## PC 18:1_20:0

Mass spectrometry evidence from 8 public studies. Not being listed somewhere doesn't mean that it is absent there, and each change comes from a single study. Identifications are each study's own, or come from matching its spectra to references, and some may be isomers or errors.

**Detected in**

- dedifferentiated liposarcoma cells (Homo sapiens): 1 study
- MCF-7 cells (Homo sapiens): 1 study
- T-47D cells (Homo sapiens): 1 study
- A549 cells (Homo sapiens): 1 study
- RCC4 cells (Homo sapiens): 1 study
- liver (Mus musculus): 1 study
- liver tumor (Mus musculus): 1 study
- bone marrow-derived macrophages (Mus musculus): 1 study
- cultured cells (Mycoplasma mycoides): 1 study

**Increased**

- pansteatitis vs healthy, in males, in adipose tissue of wild-caught male Mozambique tilapia from Loskop Dam: 5.2× (n=9)

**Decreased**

- giredestrant (14 days) vs DMSO, in human MCF-7 breast cancer cells: 1.6× (n=4)
- giredestrant (1 nM, 7 days) vs DMSO, in human MCF-7 breast cancer cells: 1.6× (n=4)
- giredestrant (1 nM, 7 days) vs DMSO, in human T-47D breast cancer cells: 1.5× (n=4)
- giredestrant plus palbociclib (7 days) vs DMSO, in human T-47D breast cancer cells: 2.1× (n=4)